# Protein abundance in human MM.1S multiple myeloma cells treated with DMSO vehicle (rows 1–525 of 6832)

MM.1S is an established human multiple myeloma cell line, derived from malignant plasma cells. These cells were exposed only to the DMSO vehicle for three hours, serving as the untreated baseline in a study of an HDAC3/HDAC8 degrader. Whole-cell lysates were measured by data-independent label-free mass spectrometry.

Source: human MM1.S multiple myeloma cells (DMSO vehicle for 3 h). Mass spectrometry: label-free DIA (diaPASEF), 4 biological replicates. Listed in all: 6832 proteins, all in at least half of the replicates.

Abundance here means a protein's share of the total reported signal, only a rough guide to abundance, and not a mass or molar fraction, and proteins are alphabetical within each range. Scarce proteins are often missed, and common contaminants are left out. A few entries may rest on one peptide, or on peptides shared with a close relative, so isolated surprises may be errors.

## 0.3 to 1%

- ACTG1
- ALDOA
- ATP5F1B
- CFL1
- EEF1A1
- EEF1A2
- H2AC20/H2AC18
- HNRNPA2B1
- HNRNPK
- HSP90AB1
- HSP90B1
- HSPA8
- HSPD1
- HSPE1
- LCP1
- MDH2
- MIF
- MZB1
- PGK1
- PKM
- PPIA
- PRDX1
- TPI1
- TUBA1A
- TUBA4A
- TUBB4B
- TXNDC5

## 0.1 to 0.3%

- ACTBL2
- ACTN4
- AHCY
- AKR1B1
- ANP32A
- ANXA5
- ANXA6
- ARHGDIB
- ARPC4
- ATP5F1A
- C1QBP
- CACYBP
- CALR
- CANX
- CAP1
- CAPZB
- CCT3
- CCT8
- CDV3
- CFL2
- CLIC1
- CLTC
- CNDP2
- CORO1A
- CRYBB1
- CSTB
- CYCS
- DDOST
- DDT
- DDX39A
- DDX5
- EEF1B2
- EEF1D
- EEF1G
- EEF2
- EFTUD2
- EIF4A2
- ENO1
- ERP29
- FABP5
- FAU
- FUBP1
- GANAB
- GAPDH
- GOT2
- GSTO1
- GSTP1
- H1-3
- H2BC12/H2BC12L/H2BC5/…
- H3-3A
- H4C1
- HCLS1
- HLA-B
- HNRNPA1
- HNRNPAB
- HNRNPC
- HNRNPD
- HNRNPDL
- HNRNPF
- HNRNPH1
- HNRNPM
- HNRNPU
- HSP90AA1
- HSPA1A/HSPA1B
- HSPA5
- HSPA9
- IDH2
- IGLL5
- ITGB7
- KHSRP
- LDHA
- LDHB
- MDH1
- MSN
- MYH9
- MYL12B/MYL12A
- NCL
- NHERF1
- NME2
- NONO
- P4HB
- PA2G4
- PABPC1
- PABPC4
- PARP1
- PCBP1
- PCBP2
- PDIA3
- PDIA4
- PDIA6
- PEBP1
- PFN1
- PGAM1
- PHB1
- PKLR
- PPA1
- PPIB
- PRDX3
- PRDX5
- PRDX6
- PRKCSH
- PSME1
- PTGES3
- RACK1
- RAN
- RBBP4
- RDX
- RPL11
- RPL12
- RPL13
- RPL15
- RPL27A
- RPL30
- RPL4
- RPLP0
- RPLP2
- RPN1
- RPS10
- RPS14
- RPS19
- RPS25
- RPS28
- RPS3
- RPS6
- RPS7
- RPS8
- RPSA
- S100A11
- SET
- SLC25A3
- SLC25A5
- SRM
- SRSF1
- SRSF3
- ST13
- STIP1
- STMN1
- STMN3
- STMN4
- SUB1
- TAF15
- TAGLN2
- TALDO1
- TKT
- TMEM109
- TPD52
- TPM3
- TPM4
- TUBB
- TUFM
- TXN
- UBC
- UCHL1
- VCP
- VDAC1
- VIM
- WDR1
- XRCC5
- XRCC6
- YWHAB
- YWHAZ

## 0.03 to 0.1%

- ACAA2
- ACADM
- ACADVL
- ACAT1
- ACO2
- ACOT7
- ACP1
- ACTA2/ACTG2
- ACTL6B
- ACTR2
- ACTR3
- ADA
- AIMP1
- AK2
- AKR1A1
- ALDH9A1
- ANP32E
- ANXA11
- ANXA2
- ANXA7
- APRT
- ARF1
- ARHGDIA
- ARHGEF40
- ARL6IP5
- ARPC1B
- ARPC3
- ATAD3A
- ATIC
- ATP1A1
- ATP5F1C
- ATP5MG
- ATP5PD
- ATP5PO
- BLMH
- BLVRA
- BSG
- CALU
- CAND1
- CAPZA1
- CAPZA2
- CBX3
- CCT2
- CCT4
- CCT6A
- CCT6B
- CCT7
- CD44
- CD48
- CD59
- CD74
- CD9
- CDC37
- CHMP4B
- CHMP4C
- CIRBP
- CKAP4
- CLTCL1
- CMPK1
- CORO1C
- COX4I1
- COX7A2
- CS
- CTSD
- DARS1
- DAZAP1
- DDB1
- DDX1
- DDX17
- DDX3X
- DDX6
- DHX9
- DOP1B
- DPYSL2
- DPYSL4
- DSTN
- DUT
- ECI1
- EIF1B
- EIF2S1
- EIF3B
- EIF3CL
- EIF3F
- EIF4A1
- EIF4A3
- EIF4H
- EIF5A
- ELAVL1
- ENO2
- ERGIC1
- ERH
- ERP44
- EWSR1
- EZR
- FARSB
- FDPS
- FH
- FKBP2
- G3BP1
- GART
- GDI2
- GET3
- GLO1
- GLRX3
- GLUD1
- GMFG
- GMPS
- GNB2
- GNPDA1
- GOT1
- GPI
- GUSB
- GYG1
- H1-10
- H1-4
- H1-5
- HADH
- HADHB
- HAS1
- HCN3
- HDGF
- HINT1
- HLA-A
- HLA-C
- HM13
- HMGB1
- HMGB2
- HMGB3
- HNRNPA0
- HNRNPA3
- HNRNPCL2
- HNRNPL
- HNRNPR
- HNRNPUL2
- HPRT1
- HSD17B10
- HSP90AB3P
- HSPA2
- HSPA4
- HSPH1
- HYOU1
- ICAM3
- IDH3A
- IL16
- ILF2
- ILF3
- IMMT
- IMPDH2
- IPO5
- ITGB5
- JCHAIN
- KHDRBS1
- LAP3
- LASP1
- LGALS1
- LMAN1
- LMAN2
- LMNB1
- LPXN
- LRPPRC
- MACROH2A1
- MANF
- MARS1
- MAT2B
- MATR3
- MCM2
- MCM3
- MCM5
- MCM6
- MCM7
- MRPL12
- MT-CO2
- MYDGF
- MYL6
- NACA
- NACA4P
- NAMPT
- NAP1L1
- NAP1L4
- NASP
- NDUFA5
- NDUFS3
- NNT
- NPM1
- NUDT21
- NUDT5
- OSTC
- PAICS
- PARK7
- PBXIP1
- PCNA
- PDAP1
- PDCD5
- PDHA1
- PFDN6
- PGD
- PHB2
- PLS1
- PPP1CA
- PPP2CB
- PRDX2
- PRDX4
- PRKDC
- PRMT1
- PRPF19
- PSMA4
- PSMA5
- PSMA6
- PSMA7
- PSMC3
- PSMD11
- PSMD3
- PSMD7
- PSME2
- PTBP1
- PTMA
- PUF60
- RAB11B
- RAC1
- RAC2
- RALY
- RANBP1
- RBM14
- RBMX
- RCC1
- RCC2
- RHOA
- RNH1
- RPL10
- RPL13A
- RPL14
- RPL17
- RPL18
- RPL18A
- RPL19
- RPL22
- RPL23
- RPL24
- RPL26
- RPL27
- RPL28
- RPL3
- RPL31
- RPL32
- RPL35
- RPL36
- RPL38
- RPL5
- RPL6
- RPL7
- RPL7A
- RPL8
- RPN2
- RPS11
- RPS12
- RPS15A
- RPS16
- RPS18
- RPS20
- RPS21
- RPS23
- RPS24
- RPS26
- RPS27L
- RPS3A
- RPS5
- RRBP1
- RRM2
- RUVBL1
- RUVBL2
- SARNP
- SDHA
- SDHB
- SEMA4A
- SF3B2
- SF3B3
- SFPQ
- SHMT2
- SLC1A4
- SLC25A4
- SLIRP
- SND1
- SNRNP200
- SNRPB
- SNRPD2
- SNRPD3
- SNRPGP15/SNRPG
- SNU13
- SOD1
- SPCS3
- SPTAN1
- SPTBN1
- SRP9
- SRSF2
- SRSF6
- SRSF7
- SSB
- SSBP1
- SSR1
- SSR3
- SSR4
- SSRP1
- SUCLG1
- SUPT16H
- SYNCRIP
- SYNGR2
- TARS1
- TBCA
- TCP1
- TFRC
- TIMM13
- TMPO
- TMT1A
- TPP2
- TPT1
- TRA2B
- TRANK1
- TRAP1
- TRIM6
- TUBB6
- TXNDC17
- U2AF2
- UBA1
- UBE2I
- UBE2L3
- UBE2N
- UBE2V1
- USP14
- USP5
- VAPA
- VARS1
- VDAC2
- VDAC3
- YWHAE
- YWHAH
- YWHAQ
- ZGPAT

Alongside the usual glycolytic enzymes, chaperones, tubulins and translation factors, the most abundant proteins include endoplasmic reticulum folding machinery such as TXNDC5, endoplasmin, BiP and calreticulin, and the plasma-cell protein MZB1. This reflects the large secretory apparatus that antibody-producing plasma cells maintain.